LOC_Os03g22950 Acyl carrier protein, Oryza sativa

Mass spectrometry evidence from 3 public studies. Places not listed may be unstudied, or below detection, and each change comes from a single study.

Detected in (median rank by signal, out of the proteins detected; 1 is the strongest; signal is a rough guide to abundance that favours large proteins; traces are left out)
- seedling — no. 1200 of 4200 (1 study)
- shoot — no. 1300 of 4300 (1 study)
- shoot (Oryza sativa with Rhizoctonia solani) — no. 1300 of 4300 (1 study)
- cultured cells — no. 1000 of 1900 (1 study)

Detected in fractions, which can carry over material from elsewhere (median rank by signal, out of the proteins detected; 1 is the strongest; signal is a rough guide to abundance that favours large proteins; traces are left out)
- shoot, extracellular vesicles (Oryza sativa with Rhizoctonia solani) — no. 910 of 3300 (1 study)
- shoot, extracellular vesicles — no. 1200 of 3900 (1 study)

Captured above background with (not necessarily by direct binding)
- pull-down from GPX1-overexpressing line vs wild type [pull-downs from native extracts of 2-week-old rice seedlings]: 3.3-fold (n=3)